# AP-3 complex subunit mu, putative (PF3D7_1440700), Plasmodium falciparum

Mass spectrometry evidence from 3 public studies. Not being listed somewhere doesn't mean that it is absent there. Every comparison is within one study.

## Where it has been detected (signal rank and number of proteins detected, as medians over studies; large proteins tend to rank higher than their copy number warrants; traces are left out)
• cultured cells — #1900 of 3900 (2 studies, 1400 to 2500)
• gametocytes — #2700 of 4300 (1 study)

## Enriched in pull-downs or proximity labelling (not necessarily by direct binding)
• rapalog vs no rapalog (C-terminal miniTurbo) [streptavidin pull-downs from asynchronous blood-stage Plasmodium falciparum parasites with endogenously tagged AP3 mu subunit and C-terminally fused miniTurbo]: 12x (n=2)